PF3D7_0919100 – DnaJ protein, putative in Plasmodium falciparum [Q8I2W2]

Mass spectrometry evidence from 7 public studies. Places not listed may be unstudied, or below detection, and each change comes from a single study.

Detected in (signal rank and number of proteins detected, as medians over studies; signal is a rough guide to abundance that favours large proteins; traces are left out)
- gametocytes — no. 83 of 4300 (1 study)
- stage V gametocytes — no. 250 of 2300 (1 study)
- cultured cells (Plasmodium falciparum with Homo sapiens) — no. 260 of 2500 (1 study)
- cultured cells — no. 420 of 3800 (2 studies, 390 to 450)
- asexual blood stage (Plasmodium falciparum with Homo sapiens) — no. 700 of 5900 (1 study)

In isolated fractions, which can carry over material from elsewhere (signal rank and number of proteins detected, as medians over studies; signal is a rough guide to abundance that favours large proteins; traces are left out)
- gametocytes, 45-60% sucrose fraction — no. 71 of 1700 (1 study)
- gametocytes, 35-45% sucrose fraction — no. 87 of 1700 (1 study)
- gametocytes, 25-35% sucrose fraction — no. 160 of 1600 (1 study)

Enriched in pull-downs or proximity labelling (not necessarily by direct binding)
- rapalog-induced miniTurbo recruitment to PfVAP vs no rapalog, in streptavidin pull-downs from Plasmodium falciparum 3D7 blood-stage parasites expressing 2xFKBP-PfVAP and FRB-miniTurbo: 2.3-fold (n=3)